nup85 (Nuclear pore complex protein Nup85) in Xenopus laevis

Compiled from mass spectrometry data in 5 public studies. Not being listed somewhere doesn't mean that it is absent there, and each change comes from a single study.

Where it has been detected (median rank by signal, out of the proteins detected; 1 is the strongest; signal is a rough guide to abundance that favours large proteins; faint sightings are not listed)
• oocytes: rank 1200 of 5100 (1 study)

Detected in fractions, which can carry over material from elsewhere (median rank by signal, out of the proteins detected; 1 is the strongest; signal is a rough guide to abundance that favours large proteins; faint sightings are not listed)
• egg extract, chromatin: rank 130 of 1100 (3 studies, 61 to 140)

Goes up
• sucrose gradient fraction 10 of interphase egg extract from Xenopus laevis; Ran-L43E and PEG 3350 (lamin assembly conditions) vs buffer only: 6.2x (n=3)

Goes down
• sperm chromatin re-isolated from Xenopus laevis egg extract; UV-C irradiated DNA vs untreated DNA: 3.6x (n=4)